== tkt3, Transketolase, thiamine diphosphate binding subunit, Clostridioides difficile ==

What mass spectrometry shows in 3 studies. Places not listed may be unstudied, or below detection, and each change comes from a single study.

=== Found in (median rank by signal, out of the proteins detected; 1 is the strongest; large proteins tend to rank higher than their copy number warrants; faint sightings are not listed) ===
• cultured cells (Clostridioides difficile with Agathobacter rectalis)  #370 of 1700 (1 study)
• cultured cells  #500 of 1600 (3 studies, 370 to 660)

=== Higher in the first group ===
• co-culture with Agathobacter rectalis vs mono-culture — Clostridioides difficile 630 grown anaerobically in mGAM medium — 2.1x (n=4)